== Leishmania donovani LDBPK_272020 (RNA-binding protein, putative) ==

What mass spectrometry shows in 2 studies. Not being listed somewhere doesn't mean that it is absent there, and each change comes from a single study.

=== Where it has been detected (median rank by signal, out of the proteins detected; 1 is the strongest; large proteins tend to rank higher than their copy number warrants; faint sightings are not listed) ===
* axenic amastigotes; rank 380 of 2500 (1 study)
* cultured cells; rank 760 of 5800 (2 studies, 600 to 920)

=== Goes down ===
* 48 h putrescine starvation vs putrescine-supplemented 0 h [Leishmania donovani ornithine decarboxylase deletion (del-odc) promastigotes]: 2.2-fold (n=3)